## BP1569 (Lipoprotein) in Bordetella pertussis

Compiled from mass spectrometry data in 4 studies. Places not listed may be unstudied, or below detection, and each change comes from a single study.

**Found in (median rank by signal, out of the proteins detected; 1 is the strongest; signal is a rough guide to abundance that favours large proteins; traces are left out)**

- cultured cells — #280 of 1500 (4 studies, 190 to 780)

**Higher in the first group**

- Bordetella pertussis Tohama I cultured in Steiner-Scholte medium; iron-depleted vs iron-replete medium, wild type: 2.3-fold (n=4)
- TCA-precipitated culture supernatant of Bordetella pertussis Tohama I grown in Stainer-Scholte medium; JN1 rplN 5'-UTR mutant vs wild type: 1.6-fold (n=3)

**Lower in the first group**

- Bordetella pertussis Tohama I cultured in Steiner-Scholte medium; hfq deletion vs wild type, both in iron-depleted medium: 1.9-fold (n=4)